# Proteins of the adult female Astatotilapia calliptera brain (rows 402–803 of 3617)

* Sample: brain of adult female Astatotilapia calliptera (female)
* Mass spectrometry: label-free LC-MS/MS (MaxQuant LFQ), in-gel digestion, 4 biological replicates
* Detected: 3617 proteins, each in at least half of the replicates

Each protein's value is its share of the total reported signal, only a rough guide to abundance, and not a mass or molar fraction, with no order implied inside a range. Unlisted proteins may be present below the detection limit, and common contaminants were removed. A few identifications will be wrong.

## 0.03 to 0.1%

| gene | protein |
| --- | --- |
| abhd14b | abhydrolase domain containing |
| aclya | ATP citrate lyase |
| aco1 | aconitase 1 |
| ACTR2 | actin related protein 2 |
| add3a | gamma-adducin-like |
| ALDH6A1 | methylmalonate-semialdehyde de |
| aldh7a1 | aldehyde dehydrogenase 7 family |
| aldoaa | fructose-bisphosphate aldolase |
| anxa5b | annexin A10 |
| ap2s1 | adaptor related protein compl |
| arl6ip1 | ADP ribosylation factor like G |
| arpc1a | actin related protein 2/3 com |
| atp2a3 | ATPase sarcoplasmic/endoplasmic |
| atp5f1e | ATP synthase F1 subunit eps |
| atp6v1f | ATPase H+ transporting V1 s |
| bckdha | branched chain keto acid dehydr |
| cacna2d2a | calcium voltage-gated chan |
| camk2d2 | calcium/calmodulin-dependent |
| ccdc136b | coiled-coil domain containin |
| cct6a | chaperonin containing TCP1 su |
| cd82a | CD82 antigen-like |
| ces3 | carboxylesterase 5A-like |
| CNP | 2,3-cyclic nucleotide 3 phospho |
| cntn1b | contactin 1 |
| cox5aa | cytochrome c oxidase subunit 5 |
| ctnna2 | catenin alpha 2 |
| dars1 | aspartyl-tRNA synthetase 1 |
| ddb1 | damage specific DNA binding protei |
| dlg3 | discs, large homolog 3 (Drosoph |
| dnah7 | dynein axonemal heavy chain 7 |
| dnm1l | dynamin 1-like |
| dnpep | aspartyl aminopeptidase |
| DYNLT3 | dynein light chain Tctex-typ |
| ehd3 | EH domain-containing protein 3 |
| eno3 | beta-enolase |
| ENSACLP00000008961.1 | glucosamine-6-phosphate deaminase 2 |
| ENSACLP00000014795.1 | uncharacterized LOC113015239 |
| ENSACLP00000018114.1 |  |
| ENSACLP00000018275.1 |  |
| ENSACLP00000024239.1 | tropomyosin alpha-3 chain-like |
| ENSACLP00000027344.1 | alpha-2-macroglobulin-like |
| ENSACLP00000033511.1 | eukaryotic translation initiation factor 5A-1-lik |
| etfb | electron transfer flavoprotein |
| etfdh | electron transfer flavoprotein de |
| fto | FTO alpha-ketoglutarate dependen |
| fubp1 | far upstream element (FUSE) bin |
| glipr2l | GLI pathogenesis related 2 |
| glsa | glutaminase kidney isoform, mi |
| GLUL | glutamine synthetase-like |
| GNAZ | G protein subunit alpha z |
| gnb4b | G protein subunit beta 4 |
| gpr37l1b | prosaposin receptor GPR37L1-l |
| gstt1b | glutathione S-transferase the |
| hadhb | hydroxyacyl-CoA dehydrogenase |
| hk1 | hexokinase 1 |
| HNRNPA0 | heterogeneous nuclear ribonucle |
| hsd17b10 | hydroxysteroid 17-beta dehyd |
| hspa9 | heat shock protein family A (H |
| ivd | isovaleryl-CoA dehydrogenase |
| ktn1 | kinectin 1 |
| lancl2 | LanC like 2 |
| lcp1 | lymphocyte cytosolic protein 1 |
| lgalslb | lectin, galactoside-binding |
| MACF1 | microtubule actin crosslinking |
| mapre2 | microtubule associated prote |
| mgll | monoglyceride lipase |
| mri1 | methylthioribose-1-phosphate isome |
| mvk | mevalonate kinase |
| nars1 | asparaginyl-tRNA synthetase 1 |
| ndufa8 | NADH:ubiquinone oxidoreductas |
| ndufb9 | NADH:ubiquinone oxidoreductase |
| ndufv2 | NADH:ubiquinone oxidoreductas |
| negr1 | neuronal growth regulator 1 |
| npepl1 | aminopeptidase like 1 |
| nrcama | neuronal cell adhesion molec |
| opa1 | OPA1 mitochondrial dynamin lik |
| pcca | propionyl-CoA carboxylase subu |
| pdha1a | pyruvate dehydrogenase E1 co |
| pepd | peptidase D |
| phb2a | prohibitin-2-like |
| plp1a | myelin proteolipid protein-like |
| ppa1b | inorganic pyrophosphatase-lik |
| ppp3ccb | serine/threonine-protein phos |
| ppp3r1a | protein phosphatase 3 regula |
| prdx6 | peroxiredoxin-6-like |
| psat1 | phosphoserine aminotransferase |
| psma2 | proteasome 20S subunit alpha 2 |
| psma3 | proteasome 20S subunit alpha 3 |
| psma8 | proteasome 20S subunit alpha |
| psmb1 | proteasome 20S subunit beta 1 |
| psmb5 | proteasome subunit beta type-5 |
| psmc1a | proteasome 26S subunit, ATPase 1 |
| psmc3 | proteasome 26S subunit, ATPase |
| psmc4 | proteasome 26S subunit, ATPase |
| psmd12 | proteasome 26S subunit, non-AT |
| psmd3 | proteasome 26S subunit, non-ATPase |
| qdpra | quinoid dihydropteridine reductas |
| rab3b | ras-related protein Rab-3B-li |
| rab3c | RAB3C, member RAS oncogene fa |
| RAC3 | ras-related C3 botulinum toxin |
| reep5 | receptor accessory protein 5 |
| rpsa | ribosomal protein SA |
| sccpdha.1 | saccharopine dehydrogenase |
| SLC12A2 | solute carrier family 12 mem |
| slc3a2b | 4F2 cell-surface antigen he |
| slc6a17 | solute carrier family 6 mem |
| sort1a | sortilin-like |
| st13 | ST13 Hsp70 interacting protein |
| stx1a | syntaxin-1A-like |
| suclg1 | succinate-CoA ligase alpha su |
| syn1 | synapsin I |
| SYN3 | synapsin III |
| tbcb | tubulin folding cofactor B |
| tln1 | talin 1 |
| tollip | toll interacting protein |
| tomm70a | translocase of outer mitocho |
| tspan2a | CD9 antigen-like |
| tufm | Tu translation elongation factor |
| uqcrb | ubiquinol-cytochrome c reduct |
| wdr37 | WD repeat domain 37 |
| yjefn3 | YjeF N-terminal domain contain |

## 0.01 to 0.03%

| id | name |
| --- | --- |
| abhd11 | abhydrolase domain containing |
| acad9 | acyl-CoA dehydrogenase family |
| acadl | acyl-CoA dehydrogenase long ch |
| acadsb | acyl-CoA dehydrogenase short/ |
| acadvl | acyl-CoA dehydrogenase very l |
| acanb | aggrecan b |
| acsl2 | long-chain-fatty-acid--CoA li |
| add3b | gamma-adducin-like |
| akr1b1.2 | aldose reductase-like |
| alad | aminolevulinate dehydratase |
| aldh1a2 | aldehyde dehydrogenase 1 fami |
| aldh4a1 | aldehyde dehydrogenase 4 family |
| ALDH9A1 | aldehyde dehydrogenase fami |
| aldh9a1b | aldehyde dehydrogenase fam |
| ap1b1 | adaptor related protein compl |
| AP2A2 | AP-2 complex subunit alpha-2 |
| ARHGDIA | rho GDP-dissociation inhibit |
| arpc3 | actin-related protein 2/3 compl |
| atic | 5-aminoimidazole-4-carboxamide r |
| atp5f1d | ATP synthase F1 subunit delta |
| atp5md | ATP synthase membrane subunit DA |
| atp5mf | ATP synthase membrane subunit |
| ATP6V1C1 | ATPase H+ transporting V1 sub |
| atp6v1c1a | V-type proton ATPase subun |
| atp8a1 | ATPase phospholipid transport |
| bcap31 | B cell receptor associated prot |
| bsg | basigin |
| BSN | bassoon presynaptic cytomatrix |
| ca8 | carbonic anhydrase VIII |
| cacna2d2b | voltage-dependent calcium |
| cadm4 | cell adhesion molecule 4 |
| cahz | carbonic anhydrase-like |
| calr | calreticulin |
| calr3b | calreticulin-like |
| CAMK2B | calcium/calmodulin-dependent pr |
| camk2g2 | calcium/calmodulin-dependen |
| cap2 | cyclase associated actin cytos |
| capn1b | calpain-1 catalytic subunit-like |
| carnmt1 | carnosine N-methyltransfera |
| cdk5 | cyclin dependent kinase 5 |
| citb | citron rho-interacting serine/thr |
| cldn19 | claudin 19 |
| CMAS | N-acylneuraminate cytidylyltrans |
| CMPK1 | cytidine/uridine monophosphat |
| cntnap1 | contactin associated protein 1 |
| copa | coatomer protein complex subunit |
| copb1 | coatomer protein complex subuni |
| coro1cb | coronin, actin binding protei |
| cox5b2 | cytochrome c oxidase subunit 5B |
| cox7a2l | cytochrome c oxidase subunit 7A |
| cpe | carboxypeptidase E |
| cpne1 | copine-1-like |
| cpne2 | copine 2 |
| cpt2 | carnitine palmitoyltransferase |
| crp1 | pentraxin fusion protein-like |
| crtac1a | cartilage acidic protein 1-l |
| csrp1b | cysteine and glycine-rich prote |
| cthl | cystathionine gamma-lyase |
| dbn1 | drebrin 1 |
| dctn1b | dynactin 1b |
| dhrs11a | dehydrogenase/reductase 11 |
| dnaja2b | DnaJ heat shock protein famil |
| dpp3 | dipeptidyl peptidase 3 |
| dync1li1 | cytoplasmic dynein 1 light |
| eef1a1a | elongation factor 1-alpha 1- |
| eif4h | eukaryotic translation initiation |
| ENSACLP00000000771.1 | receptor-type tyrosine-protein phosphatase N2-like |
| ENSACLP00000000805.1 | L-rhamnose-binding lectin SML-like |
| ENSACLP00000001322.1 |  |
| ENSACLP00000003058.1 |  |
| ENSACLP00000004471.1 | sorcin-like |
| ENSACLP00000004663.1 | ciliary neurotrophic factor-like |
| ENSACLP00000004967.1 | ras-related protein Rab-1A |
| ENSACLP00000005455.1 | high mobility group protein B2-like |
| ENSACLP00000006796.1 |  |
| ENSACLP00000008851.1 | ADP-ribosyl cyclase/cyclic ADP-ribose hydrolase 1 |
| ENSACLP00000009217.1 | annexin A4-like |
| ENSACLP00000013161.1 |  |
| ENSACLP00000019732.1 | acyl-CoA synthetase long chain family member 6 |
| ENSACLP00000022450.1 | parvalbumin beta |
| ENSACLP00000023507.1 | cytochrome c oxidase subunit 7B, mitochondrial-l |
| ENSACLP00000024755.1 | doublecortin |
| ENSACLP00000025647.1 | ubiquitin conjugating enzyme E2 L3 |
| ENSACLP00000027514.1 | ADP/ATP translocase 3 |
| ENSACLP00000028362.1 | cytochrome c oxidase subunit 5Ab |
| ENSACLP00000028450.1 |  |
| ENSACLP00000030316.1 | uncharacterized LOC113014090 |
| ENSACLP00000030351.1 |  |
| ENSACLP00000032839.1 | hyaluronan binding protein 2 |
| ENSACLP00000032864.1 | complement C3-like |
| ENSACLP00000033384.1 | adaptin ear-binding coat-associated protein 1-l |
| ENSACLP00000035221.1 |  |
| ENSACLP00000037167.1 |  |
| ENSACLP00000039038.1 |  |
| ENSACLP00000039826.1 | ubiquitin-conjugating enzyme E2 N-like |
| ENSACLP00000039872.1 | hemopexin-like |
| ENSACLP00000040187.1 |  |
| ENSACLP00000041284.1 | carbonyl reductase |
| ephx2 | epoxide hydrolase 2 |
| ethe1 | persulfide dioxygenase ETHE1, |
| fam91a1 | family with sequence similar |
| flna | filamin A, alpha (actin bindin |
| flot2b | flotillin-2 |
| gas7a | growth arrest-specific 7a |
| gipc1 | GIPC PDZ domain containing fam |
| glod4 | glyoxalase domain containing |
| glrx3 | glutaredoxin 3 |
| gna11b | guanine nucleotide-binding p |
| gnai2a | guanine nucleotide binding pro |
| gnai2b | G protein subunit alpha i2 |
| gnb1a | guanine nucleotide-binding pr |
| gnb1b | guanine nucleotide-binding pro |
| gnb2 | guanine nucleotide binding pro |
| gnb5a | G protein subunit beta 5 |
| gphnb | gephyrin |
| grhpra | glyoxylate reductase/hydroxypy |
| h2az2a | histone H2A.V |
| hagh | hydroxyacylglutathione hydrolas |
| hapln2 | hyaluronan and proteoglycan |
| hars | histidyl-tRNA synthetase 1 |
| hibadhb | 3-hydroxyisobutyrate dehydro |
| hibch | 3-hydroxyisobutyryl-CoA hydrol |
| hmgb1a | high mobility group protein B |
| hmgb2a | high mobility group protein B2- |
| hnrnpa3 | heterogeneous nuclear ribon |
| hnrnpd | heterogeneous nuclear ribonuc |
| hnrnpm | heterogeneous nuclear ribonucleop |
| hnrnpr | heterogeneous nuclear ribonuc |
| hsdl1 | hydroxysteroid dehydrogenase |
| hsdl2 | hydroxysteroid dehydrogenase l |
| hspa4l | heat shock protein family A ( |
| iars1 | isoleucyl-tRNA synthetase 1 |
| iars2 | isoleucine--tRNA ligase, mitoch |
| IDH3A | isocitrate dehydrogenase |
| idh3g | isocitrate dehydrogenase (NAD |
| IGLON5 | IgLON family member 5 |
| igsf3 | immunoglobulin superfamily me |
| kcnab2b | potassium voltage-gated chann |
| kctd4 | potassium channel tetramerizat |
| khdrbs1a | KH domain-containing, RNA- |
| lars1b | leucyl-tRNA synthetase 1 |
| lgals3a | galectin-3-like |
| LIMCH1 | LIM and calponin homology domai |
| lta4h | leukotriene A4 hydrolase |
| madd | MAP-kinase activating death domai |
| map6a | microtubule associated protein |
| map6b | microtubule-associated protein |
| mccc1 | methylcrotonoyl-CoA carboxyla |
| mccc2 | methylcrotonoyl-CoA carboxylas |
| me2 | malic enzyme 2 |
| mpc2 | mitochondrial pyruvate carrier |
| msna | moesin |
| mtap | methylthioadenosine phosphorylas |
| mtch2 | mitochondrial carrier 2 |
| mut | methylmalonyl-CoA mutase |
| MYG1 | chromosome 5 C12orf10 homolog |
| MYH10 | myosin-10 |
| myh14 | myosin, heavy chain 14, non-mu |
| myo5aa | myosin VAa |
| napbb | beta-soluble NSF attachment pro |
| ncl | nucleolin |
| ndrg1a | protein NDRG1-like |
| ndufa10 | NADH:ubiquinone oxidoreductase |
| NDUFA13 | NADH:ubiquinone oxidoreducta |
| ndufa2 | NADH:ubiquinone oxidoreductas |
| NDUFA4 | NDUFA4 mitochondrial complex ass |
| ndufa7 | NADH:ubiquinone oxidoreductas |
| ndufa9a | NADH:ubiquinone oxidoreducta |
| ndufb10 | NADH:ubiquinone oxidoreductas |
| ndufb6 | NADH:ubiquinone oxidoreductase |
| ndufs4 | NADH:ubiquinone oxidoreducta |
| nectin1b | nectin cell adhesion molecul |
| nptna | neuroplastin-like |
| nsfl1c | NSFL1 cofactor |
| nt5dc3 | 5-nucleotidase domain-contai |
| nudt14 | nudix hydrolase 14 |
| oat | ornithine aminotransferase |
| ogt.1 | O-linked N-acetylglucosamine ( |
| opcml | opioid-binding protein/cell adh |
| otub1b | OTU deubiquitinase, ubiquitin al |
| oxct1a | 3-oxoacid CoA-transferase 1 |
| oxr1b | oxidation resistance 1 |
| PACS1 | phosphofurin acidic cluster so |
| PAFAH1B1 | lissencephaly-1 homolog B- |
| pafah1b3 | platelet-activating factor |
| palm1b | paralemmin-1-like |
| pdha1b | pyruvate dehydrogenase E1 alph |
| pdhx | pyruvate dehydrogenase complex, |
| pdxkb | pyridoxal kinase-like |
| pea15 | proliferation and apoptosis ad |
| PFN2 | profilin-2-like |
| pgls | 6-phosphogluconolactonase |
| phf24 | PHD finger protein 24 |
| PLCB1 | phospholipase C beta 1 |
| plcl1 | phospholipase C like 1 (inacti |
| plcxd3 | phosphatidylinositol specific |
| plpbp | pyridoxal phosphate binding p |
| plxna3 | plexin A3 |
| pogzb | pogo transposable element deri |
| porb | NADPH--cytochrome P450 reductas |
| ppm1aa | protein phosphatase, Mg2+/Mn |
| ppm1e | protein phosphatase, Mg2+/Mn2+ |
| ppm1j | protein phosphatase 1H-like |
| ppp3ca | serine/threonine-protein pho |
| prdx1 | peroxiredoxin-1 |
| prep | prolyl endopeptidase-like |
| prkar2aa | protein kinase cAMP-depende |
| proza | venom prothrombin activator po |
| PRPS1L1 | ribose-phosphate pyrophospho |
| PSMA4 | proteasome 20S subunit alpha 4 |
| psmb2 | proteasome 20S subunit beta 2 |
| psmb3 | proteasome 20S subunit beta 3 |
| psmb6 | proteasome subunit beta type-6-l |
| psmc5 | proteasome 26S subunit, ATPase |
| psmc6 | proteasome 26S subunit, ATPas |
| psmd13 | proteasome 26S subunit, non-ATP |
| psmd6 | proteasome 26S subunit, non-AT |
| psmd7 | proteasome 26S subunit, non-AT |
| ptgdsb.1 | lipocalin-like |
| pvrl2l | nectin-2-like |
| rab15 | RAB15, member RAS oncogene fa |
| rab1ab | ras-related protein ORAB-1-l |
| RAB3A | RAB3A, member RAS oncogene fa |
| rab3aa | ras-related protein Rab-3A-l |
| ralaa | ras-related protein Ral-A |
| rogdi | rogdi atypical leucine zipper |
| rpn1 | ribophorin I |
| rps12 | ribosomal protein S12 |
| rps3 | ribosomal protein S3 |
| rps5 | ribosomal protein S5 |
| samm50l | SAMM50 sorting and assembly m |
| scg2b | secretogranin-2-like |
| sept8a | septin-8-A |
| sept8b | septin-8-A-like |
| serpina10a | protein Z-dependent prote |
| sgip1a | SH3GL interacting endocytic |
| sh3bgrl | SH3 domain binding glutamate |
| si:ch211-217a12.1 | glutamic--pyruvic |
| si:dkey-178k16.1 | band 4.1-like prote |
| si:dkey-28b4.8 | sarcoplasmic/endoplas |
| SLC17A6 | solute carrier family 17 mem |
| slc25a12 | calcium-binding mitochondri |
| slc2a3b | solute carrier family 2, fac |
| SLC44A1 | choline transporter-like prot |
| slc44a1b | choline transporter-like prote |
| slc6a1b | solute carrier family 6 memb |
| slc8a2b | sodium/calcium exchanger 2-lik |
| sord | sorbitol dehydrogenase |
| stxbp1a | syntaxin binding protein 1 |
| stxbp6 | syntaxin binding protein 6 |
| sult6b1 | sulfotransferase family 6B |
| sv2a | synaptic vesicle glycoprotein |
| swap70b | switch-associated protein 70 |
| syngr3a | synaptogyrin 3 |
| syt1b | synaptotagmin-1-like |
| tbc1d24 | TBC1 domain family, member 24 |
| tgm1l1 | transglutaminase 1 |
| thop1 | thimet oligopeptidase-like |
| tln2a | talin 2 |
| tmod2 | tropomodulin-3-like |
| tnc | tenascin-like |
| TOM1L2 | target of myb1 like 2 membrane |
| tpt1 | tumor protein, translationally- |
| trim2b | tripartite motif-containing p |
| tsn | translin |
| ttyh3b | protein tweety homolog 3-like |
| twf1a | twinfilin actin binding protein |
| txnrd3 | thioredoxin reductase 1, cyto |
| ube2v2 | ubiquitin conjugating enzyme |
| uchl3 | ubiquitin carboxyl-terminal es |
| usp14 | ubiquitin specific peptidase 1 |
| vamp2 | vesicle-associated membrane p |
| VAPB | vesicle-associated membrane pr |
| vsnl1a | visinin-like protein 1 |
| wars1 | tryptophanyl-tRNA synthetase |
| wdr47a | WD repeat domain 47 |
| ykt6 | YKT6 v-SNARE homolog |
| zgc:152904 | neural cell adhesion mole |
| zgc:194578 | epsin-1-like |
| zgc:63587 | septin-2 |
| zgc:91860 | KIAA0513 ortholog |